# Sus scrofa PGP Phosphoglycolate phosphatase

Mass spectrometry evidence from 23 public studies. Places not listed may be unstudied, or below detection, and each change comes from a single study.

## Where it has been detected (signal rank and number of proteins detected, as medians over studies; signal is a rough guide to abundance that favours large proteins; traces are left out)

- longissimus dorsi muscle; #350 of 5100 (1 study)
- skeletal muscle; #340 of 1900 (2 studies, 290 to 400)
- heart left ventricle; #520 of 2400 (2 studies, 410 to 620)
- fermented sausage (Sus scrofa with Lactococcus lactis); #490 of 1900 (1 study)
- sperm; #610 of 1800 (1 study)
- cerebral cortex; #1200 of 4600 (1 study)
- caudate nucleus; #1300 of 5100 (1 study)
- skeletal muscle; #530 of 780 (1 study)
- sperm; #790 of 1700 (1 study)
- heart; #940 of 2400 (1 study)
- ileum; #1100 of 3300 (1 study)
- duodenum; #1200 of 3500 (1 study)
- IPEC-J2 cells; #980 of 2000 (1 study)
- liver; #1700 of 5600 (1 study)
- jejunum; #1400 of 3500 (1 study)
- pancreatic ductal organoids; #2200 of 8300 (1 study)
- artery; #1100 of 2100 (1 study)
- IPEC-J2 cells (Sus scrofa with Salmonella enterica); #1100 of 2100 (1 study)
- pancreas; #2000 of 6500 (2 studies, 1500 to 2500)
- pituitary gland; #2500 of 6400 (1 study)
- cecum; #1900 of 3500 (1 study)
- granulosa cells; #2100 of 4300 (1 study)
- lung; #2300 of 4600 (1 study)
- peripheral blood mononuclear cells; #1800 of 2800 (1 study)
- lung; #3100 of 6100 (1 study)
- endometrium; #3300 of 5100 (1 study)

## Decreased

- skeletal muscle (tibialis cranialis) of 3.5-month-old pigs; Duchenne muscular dystrophy model (DMD exon 52 deletion) vs wild type: 2.9-fold (n=3)